**Gallus gallus ERLIN1 PHB domain-containing protein [F1NJ94]**

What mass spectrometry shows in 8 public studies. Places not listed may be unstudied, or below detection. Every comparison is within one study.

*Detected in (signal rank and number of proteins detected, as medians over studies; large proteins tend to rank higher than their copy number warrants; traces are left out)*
  embryonic fibroblasts: rank 610 of 2300 (1 study)
  chondrogenic micromass culture: rank 1900 of 5900 (1 study)
  liver: rank 3000 of 5300 (1 study)
  brain: rank 3400 of 6300 (1 study)
  bursa of Fabricius (Gallus gallus with Reticuloendotheliosis virus): rank 3300 of 5600 (1 study)
  DT40 cells: rank 3600 of 6100 (1 study)
  midbrain: rank 3700 of 5800 (1 study)

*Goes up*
  day 15 vs day 1 of chondrogenic culture — chondrogenic micromass cultures from chicken embryonic limb bud chondroprogenitor cells — 1.6x (n=3)
  day 6 vs day 1 of chondrogenic culture — chondrogenic micromass cultures from chicken embryonic limb bud chondroprogenitor cells — 1.7x (n=3)

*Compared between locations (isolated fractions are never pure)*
  migrasomes (collagen) vs cell body — Gallus gallus embryo cells — 4.7x higher (n=3)
  migrasomes (trypsin) vs cell body — Gallus gallus embryo cells — 3.6x higher (n=2)